Title: Protein abundance in wild-type mouse heart (1 to 240 of 4816)

Whole hearts from wild-type mice were lysed in urea and their proteins measured by isobaric-tag mass spectrometry. These animals are the healthy controls in a study of a knock-in mouse carrying a disease-causing mutation in CHCHD10, a mitochondrial protein linked to inherited mitochondrial disease in humans.

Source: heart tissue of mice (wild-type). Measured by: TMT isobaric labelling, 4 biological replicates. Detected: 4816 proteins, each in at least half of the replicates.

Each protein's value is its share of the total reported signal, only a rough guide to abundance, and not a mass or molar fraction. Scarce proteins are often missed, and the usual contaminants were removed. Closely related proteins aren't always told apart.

Myosin-6 (Myh6): 93000 ppm; Actin, alpha cardiac muscle 1 (Actc1): 83000 ppm; Tropomyosin alpha-1 chain (Tpm1): 41000 ppm; Myosin regulatory light chain 2, ventricular/cardiac muscle isoform (Myl2): 41000 ppm; Hemoglobin subunit alpha (Hba): 35000 ppm; Beta-globin (Hbb-bs): 30000 ppm; ATP synthase F(1) complex catalytic subunit beta, mitochondrial (Atp5f1b): 29000 ppm; ATP synthase F(1) complex subunit alpha, mitochondrial (Atp5f1a): 26000 ppm; Myosin light chain 3 (Myl3): 24000 ppm; Titin (Ttn): 15000 ppm; ADP/ATP translocase 1 (Slc25a4): 14000 ppm; Troponin I, cardiac muscle (Tnni3): 7800 ppm; Myosin-binding protein C, cardiac-type (Mybpc3): 7600 ppm; Alpha-actinin-2 (Actn2): 6600 ppm; Creatine kinase S-type, mitochondrial (Ckmt2): 6300 ppm; NAD(P) transhydrogenase, mitochondrial (Nnt): 5300 ppm; Solute carrier family 25 member 3 (Slc25a3): 5200 ppm; Isocitrate dehydrogenase [NADP], mitochondrial (Idh2): 4300 ppm; Trifunctional enzyme subunit alpha, mitochondrial (Hadha): 4300 ppm; Malate dehydrogenase, mitochondrial (Mdh2): 4300 ppm; Cytochrome c oxidase subunit 5B, mitochondrial (Cox5b): 4300 ppm; Medium-chain specific acyl-CoA dehydrogenase, mitochondrial (Acadm): 4100 ppm; Citrate synthase, mitochondrial (Cs): 3900 ppm; Troponin T, cardiac muscle (Tnnt2): 3900 ppm; Myomesin 2 (Myom2): 3800 ppm; Desmin (Des): 3600 ppm.
NADH-ubiquinone oxidoreductase 75 kDa subunit, mitochondrial (Ndufs1): 3600 ppm; Sarcoplasmic/endoplasmic reticulum calcium ATPase 2 (Atp2a2): 3400 ppm; Very long-chain specific acyl-CoA dehydrogenase, mitochondrial (Acadvl): 3300 ppm; Heat shock cognate 71 kDa protein (Hspa8): 3300 ppm; Non-selective voltage-gated ion channel VDAC1 (Vdac1): 3200 ppm; Trifunctional enzyme subunit beta, mitochondrial (Hadhb): 3200 ppm; Albumin (Alb): 3000 ppm; Aconitate hydratase, mitochondrial (Aco2): 2900 ppm; 60 kDa heat shock protein, mitochondrial (Hspd1): 2900 ppm; Cytochrome b-c1 complex subunit 2, mitochondrial (Uqcrc2): 2800 ppm; Succinate dehydrogenase [ubiquinone] flavoprotein subunit, mitochondrial (Sdha): 2800 ppm; Spectrin alpha chain, non-erythrocytic 1 (Sptan1): 2800 ppm; Cytochrome b-c1 complex subunit 1, mitochondrial (Uqcrc1): 2700 ppm; Myomesin-1 (Myom1): 2700 ppm; Pyruvate dehydrogenase E1 component subunit alpha, somatic form, mitochondrial (Pdha1): 2700 ppm; Dihydrolipoyl dehydrogenase, mitochondrial (Dld): 2600 ppm; Cytochrome c oxidase subunit 5A, mitochondrial (Cox5a): 2600 ppm; Cytochrome c oxidase subunit 6B1 (Cox6b1): 2600 ppm; 3-ketoacyl-CoA thiolase, mitochondrial (Acaa2): 2600 ppm; Stress-70 protein, mitochondrial (Hspa9): 2500 ppm; Long-chain specific acyl-CoA dehydrogenase, mitochondrial (Acadl): 2500 ppm; Electron transfer flavoprotein-ubiquinone oxidoreductase, mitochondrial (Etfdh): 2400 ppm; Long-chain-fatty-acid--CoA ligase 1 (Acsl1): 2400 ppm; 2-oxoglutarate dehydrogenase complex component E1 (Ogdh): 2400 ppm; Cytochrome b-c1 complex subunit Rieske, mitochondrial (Uqcrfs1): 2400 ppm; Plectin (Plec): 2300 ppm.
MICOS complex subunit Mic60 (Immt): 2300 ppm; Laminin subunit alpha-2 (Lama2): 2300 ppm; ATP synthase F(1) complex subunit gamma, mitochondrial (Atp5f1c): 2200 ppm; Cytochrome c oxidase subunit 4 isoform 1, mitochondrial (Cox4i1): 2200 ppm; Succinate dehydrogenase [ubiquinone] iron-sulfur subunit, mitochondrial (Sdhb): 2100 ppm; NADH dehydrogenase [ubiquinone] iron-sulfur protein 3, mitochondrial (Ndufs3): 2000 ppm; Aspartate aminotransferase, mitochondrial (Got2): 2000 ppm; Succinate--CoA ligase [ADP-forming] subunit beta, mitochondrial (Sucla2): 1900 ppm; Delta(3,5)-Delta(2,4)-dienoyl-CoA isomerase, mitochondrial (Ech1): 1900 ppm; Acetyl-CoA acetyltransferase, mitochondrial (Acat1): 1800 ppm; Myosin-4 (Myh4): 1800 ppm; Glycogen phosphorylase, muscle form (Pygm): 1800 ppm; Cytochrome c, somatic (Cycs): 1800 ppm; Glyceraldehyde-3-phosphate dehydrogenase (Gapdh): 1800 ppm; ATP synthase peripheral stalk subunit d, mitochondrial (Atp5pd): 1800 ppm; NADH dehydrogenase [ubiquinone] flavoprotein 1, mitochondrial (Ndufv1): 1800 ppm; Cytochrome b-c1 complex subunit 7 (Uqcrb): 1700 ppm; Enoyl-CoA hydratase, mitochondrial (Echs1): 1700 ppm; Sarcalumenin (Srl): 1700 ppm; Elongation factor 1-alpha 2 (Eef1a2): 1700 ppm; Creatine kinase M-type (Ckm): 1700 ppm; Isocitrate dehydrogenase [NAD] subunit alpha, mitochondrial (Idh3a): 1700 ppm; 2,4-dienoyl-CoA reductase [(3E)-enoyl-CoA-producing], mitochondrial (Decr1): 1600 ppm; Endoplasmic reticulum chaperone BiP (Hspa5): 1600 ppm; Hydroxyacyl-coenzyme A dehydrogenase, mitochondrial (Hadh): 1600 ppm; ATP synthase peripheral stalk subunit OSCP, mitochondrial (Atp5po): 1600 ppm.
Carnitine O-palmitoyltransferase 2, mitochondrial (Cpt2): 1500 ppm; Spectrin beta chain, non-erythrocytic 1 (Sptbn1): 1500 ppm; Cytochrome c oxidase subunit NDUFA4 (Ndufa4): 1500 ppm; Leucine-rich PPR motif-containing protein, mitochondrial (Lrpprc): 1500 ppm; NADH dehydrogenase [ubiquinone] iron-sulfur protein 2, mitochondrial (Ndufs2): 1500 ppm; Laminin subunit beta-1 (Lamb1): 1500 ppm; Tubulin beta-4B chain (Tubb4b): 1500 ppm; Cytochrome c oxidase subunit 2 (Mtco2): 1400 ppm; Dihydrolipoyllysine-residue acetyltransferase component of pyruvate dehydrogenase complex, mitochondrial (Dlat): 1400 ppm; Abscission/NoCut checkpoint regulator (Zfyve19): 1400 ppm; Heat shock protein HSP 90-beta (Hsp90ab1): 1400 ppm; Cytochrome c1, heme protein, mitochondrial (Cyc1): 1400 ppm; Basement membrane-specific heparan sulfate proteoglycan core protein (Hspg2): 1400 ppm; LIM domain-binding protein 3 (Ldb3): 1400 ppm; Laminin subunit gamma-1 (Lamc1): 1400 ppm; Myoglobin (Mb): 1300 ppm; Pyruvate dehydrogenase E1 component subunit beta, mitochondrial (Pdhb): 1300 ppm; Myosin-3 (Myh3): 1300 ppm; Carnitine O-palmitoyltransferase 1, muscle isoform (Cpt1b): 1300 ppm; AHNAK nucleoprotein (Ahnak): 1300 ppm; Dihydrolipoyllysine-residue succinyltransferase component of 2-oxoglutarate dehydrogenase complex, mitochondrial (Dlst): 1300 ppm; NADH dehydrogenase [ubiquinone] 1 alpha subcomplex subunit 9, mitochondrial (Ndufa9): 1300 ppm; ATP synthase peripheral stalk subunit b, mitochondrial (Atp5pb): 1300 ppm; Complement C3 (C3): 1300 ppm; von Willebrand factor A domain-containing protein 8 (Vwa8): 1300 ppm; Cytochrome c oxidase subunit 7A1, mitochondrial (Cox7a1): 1300 ppm.
Nebulette (Nebl): 1200 ppm; ATP synthase peripheral stalk subunit F6, mitochondrial (Atp5pf): 1200 ppm; Vinculin (Vcl): 1200 ppm; Mitochondrial 2-oxoglutarate/malate carrier protein (Slc25a11): 1200 ppm; NADH dehydrogenase [ubiquinone] 1 alpha subcomplex subunit 10, mitochondrial (Ndufa10): 1200 ppm; Pyruvate kinase PKM (Pkm): 1100 ppm; Moesin (Msn): 1100 ppm; Sodium/potassium-transporting ATPase subunit alpha-1 (Atp1a1): 1100 ppm; Fructose-bisphosphate aldolase A (Aldoa): 1100 ppm; NADH dehydrogenase [ubiquinone] iron-sulfur protein 8, mitochondrial (Ndufs8): 1100 ppm; Non-selective voltage-gated ion channel VDAC2 (Vdac2): 1100 ppm; Transitional endoplasmic reticulum ATPase (Vcp): 1100 ppm; Electrogenic aspartate/glutamate antiporter SLC25A12, mitochondrial (Slc25a12): 1100 ppm; Apolipoprotein A-I (Apoa1): 1100 ppm; Histone H4 (H4c1): 1100 ppm; ATP-dependent 6-phosphofructokinase, muscle type (Pfkm): 1100 ppm; Carnitine O-acetyltransferase (Crat): 1100 ppm; Calsequestrin-2 (Casq2): 1100 ppm; NADH dehydrogenase [ubiquinone] 1 beta subcomplex subunit 5, mitochondrial (Ndufb5): 1000 ppm; Short-chain specific acyl-CoA dehydrogenase, mitochondrial (Acads): 1000 ppm; Vimentin (Vim): 1000 ppm; Electron transfer flavoprotein subunit alpha, mitochondrial (Etfa): 1000 ppm; Annexin A6 (Anxa6): 1000 ppm; ATP synthase F(0) complex subunit e, mitochondrial (Atp5me): 990 ppm; Alpha-crystallin B chain (Cryab): 980 ppm; Elongation factor 2 (Eef2): 970 ppm.
Fumarate hydratase, mitochondrial (Fh): 970 ppm; NADH dehydrogenase [ubiquinone] flavoprotein 2, mitochondrial (Ndufv2): 960 ppm; NADH dehydrogenase [ubiquinone] 1 alpha subcomplex subunit 7 (Ndufa7): 960 ppm; Nidogen-1 (Nid1): 950 ppm; Myosin-7 (Myh7): 950 ppm; Protein NipSnap homolog 2 (Nipsnap2): 940 ppm; Endoplasmin (Hsp90b1): 940 ppm; Elongation factor Tu, mitochondrial (Tufm): 930 ppm; ATP synthase F(1) complex subunit delta, mitochondrial (Atp5f1d): 930 ppm; Succinate--CoA ligase [ADP/GDP-forming] subunit alpha, mitochondrial (Suclg1): 930 ppm; Fatty acid-binding protein, adipocyte (Fabp4): 930 ppm; non-specific serine/threonine protein kinase (Obscn): 910 ppm; Tubulin alpha-1B chain (Tuba1b): 910 ppm; MICOS complex subunit Mic19 (Chchd3): 900 ppm; Succinyl-CoA:3-ketoacid coenzyme A transferase 1, mitochondrial (Oxct1): 900 ppm; Cytochrome c oxidase subunit 6C (Cox6c): 900 ppm; Isovaleryl-CoA dehydrogenase, mitochondrial (Ivd): 880 ppm; Clathrin heavy chain 1 (Cltc): 880 ppm; Propionyl-CoA carboxylase alpha chain, mitochondrial (Pcca): 850 ppm; Histone H2B type 1-F/J/L (H2bc7/H2bc12/Hist1h2bp/…): 850 ppm; Dynamin-like GTPase OPA1, mitochondrial (Opa1): 830 ppm; Alpha-enolase (Eno1): 820 ppm; Fibrinogen alpha chain (Fga): 800 ppm; Mitochondrial carnitine/acylcarnitine carrier protein (Slc25a20): 790 ppm; Hexokinase-1 (Hk1): 780 ppm; Electron transfer flavoprotein subunit beta (Etfb): 760 ppm.
14-3-3 protein epsilon (Ywhae): 760 ppm; NADH dehydrogenase [ubiquinone] iron-sulfur protein 6, mitochondrial (Ndufs6): 760 ppm; Spectrin alpha chain, erythrocytic 1 (Spta1): 760 ppm; Cytochrome b-c1 complex subunit 8 (Uqcrq): 750 ppm; NADH dehydrogenase [ubiquinone] 1 alpha subcomplex subunit 13 (Ndufa13): 750 ppm; Non-selective voltage-gated ion channel VDAC3 (Vdac3): 730 ppm; Glycogen phosphorylase, brain form (Pygb): 720 ppm; Electrogenic aspartate/glutamate antiporter SLC25A13, mitochondrial (Slc25a13): 720 ppm; Malate dehydrogenase, cytoplasmic (Mdh1): 720 ppm; Protein disulfide-isomerase A3 (Pdia3): 710 ppm; Lon protease homolog, mitochondrial (Lonp1): 710 ppm; Beta-enolase (Eno3): 710 ppm; Cytochrome b-c1 complex subunit 6, mitochondrial (Uqcrh): 710 ppm; Cytoplasmic dynein 1 heavy chain 1 (Dync1h1): 710 ppm; ATPase inhibitor, mitochondrial (Atp5if1): 710 ppm; Lipoamide acyltransferase component of branched-chain alpha-keto acid dehydrogenase complex, mitochondrial (Dbt): 710 ppm; Histone H2AX (H2ax): 700 ppm; Prelamin-A/C (Lmna): 700 ppm; Caveolae-associated protein 1 (Cavin1): 690 ppm; NADH dehydrogenase [ubiquinone] 1 alpha subcomplex subunit 8 (Ndufa8): 680 ppm; Filamin-C (Flnc): 670 ppm; Methylmalonate-semialdehyde/malonate-semialdehyde dehydrogenase [acylating], mitochondrial (Aldh6a1): 670 ppm; ATP synthase F(1) complex subunit epsilon, mitochondrial (Atp5f1e): 670 ppm; Myozenin-2 (Myoz2): 670 ppm; Stress-induced-phosphoprotein 1 (Stip1): 660 ppm; Ubiquinone biosynthesis protein COQ9, mitochondrial (Coq9): 660 ppm.
Gm20425: 660 ppm; Protein NDRG2 (Ndrg2): 660 ppm; Glutamate dehydrogenase 1, mitochondrial (Glud1): 650 ppm; Methylcrotonoyl-CoA carboxylase subunit alpha, mitochondrial (Mccc1): 630 ppm; NADH dehydrogenase [ubiquinone] 1 beta subcomplex subunit 9 (Ndufb9): 620 ppm; Isocitrate dehydrogenase (Idh3b): 620 ppm; 10 kDa heat shock protein, mitochondrial (Hspe1): 620 ppm; Enoyl-CoA delta isomerase 1, mitochondrial (Eci1): 620 ppm; Laminin subunit beta-2 (Lamb2): 620 ppm; Histidine rich calcium binding protein (Hrc): 610 ppm; Spectrin beta chain (Sptb): 610 ppm; Sodium/potassium-transporting ATPase subunit beta-1 (Atp1b1): 610 ppm; Myosin-9 (Myh9): 600 ppm; Peroxiredoxin-2 (Prdx2): 590 ppm; Prohibitin-2 (Phb2): 590 ppm; Prohibitin 1 (Phb1): 590 ppm; Enoyl-CoA delta isomerase 2 (Eci2): 590 ppm; Cysteine and glycine-rich protein 3 (Csrp3): 590 ppm; NADH dehydrogenase [ubiquinone] iron-sulfur protein 7, mitochondrial (Ndufs7): 580 ppm; Isocitrate dehydrogenase [NAD] subunit gamma 1, mitochondrial (Idh3g): 580 ppm; 2-oxoglutarate dehydrogenase-like, mitochondrial (Ogdhl): 580 ppm; Tripartite motif-containing protein 72 (Trim72): 570 ppm; NADH dehydrogenase [ubiquinone] 1 beta subcomplex subunit 10 (Ndufb10): 570 ppm; Histone H1.2 (H1-2): 560 ppm; Aspartate aminotransferase, cytoplasmic (Got1): 560 ppm; Protein-glutamine gamma-glutamyltransferase 2 (Tgm2): 560 ppm.
Apoptosis-inducing factor 1, mitochondrial (Aifm1): 560 ppm; Calreticulin (Calr): 550 ppm; Nascent polypeptide-associated complex subunit alpha, muscle-specific form (Naca): 550 ppm; Acyl-Coenzyme A dehydrogenase family, member 12 (Acad12): 550 ppm; Heterogeneous nuclear ribonucleoproteins A2/B1 (Hnrnpa2b1): 540 ppm; Talin-1 (Tln1): 530 ppm; Lamin-B1 (Lmnb1): 530 ppm; Fibrinogen beta chain (Fgb): 520 ppm; Rab GDP dissociation inhibitor beta (Gdi2): 520 ppm; NADH dehydrogenase [ubiquinone] 1 subunit C2 (Ndufc2): 520 ppm; Ryanodine receptor 2 (Ryr2): 520 ppm; ADP/ATP translocase 2 (Slc25a5): 520 ppm; Pregnancy zone protein (Pzp): 510 ppm; Tropomyosin 3, gamma (Tpm3): 510 ppm; Dehydrogenase/reductase SDR family member 4 (Dhrs4): 510 ppm; Hexokinase-2 (Hk2): 510 ppm; 14-3-3 protein zeta/delta (Ywhaz): 510 ppm; L-lactate dehydrogenase B chain (Ldhb): 510 ppm; Phosphoglycerate mutase 2 (Pgam2): 500 ppm; Annexin A5 (Anxa5): 500 ppm; Hydroxysteroid dehydrogenase-like protein 2 (Hsdl2): 500 ppm; Neurofilament medium polypeptide (Nefm): 500 ppm; Myelin basic protein (Mbp): 500 ppm; EH domain-containing protein 2 (Ehd2): 500 ppm; Cathepsin D (Ctsd): 500 ppm; Alpha-actinin-4 (Actn4): 490 ppm.
Superoxide dismutase [Mn], mitochondrial (Sod2): 490 ppm; NADH dehydrogenase [ubiquinone] iron-sulfur protein 4, mitochondrial (Ndufs4): 490 ppm; Pyruvate dehydrogenase protein X component, mitochondrial (Pdhx): 490 ppm; Glycogen debranching enzyme (Agl): 490 ppm; ATP synthase F(0) complex subunit f, mitochondrial (Atp5mf): 490 ppm; Heat shock 70 kDa protein 4 (Hspa4): 490 ppm.

Sarcomeric proteins lead the list, including cardiac myosin heavy chain (Myh6), cardiac actin, tropomyosin and the ventricular light chain Myl2, alongside the mitochondrial ATP synthase subunits, the ADP/ATP translocase and fatty-acid oxidation enzymes that fuel heart muscle. Haemoglobin chains and albumin rank high, reflecting blood retained in the tissue.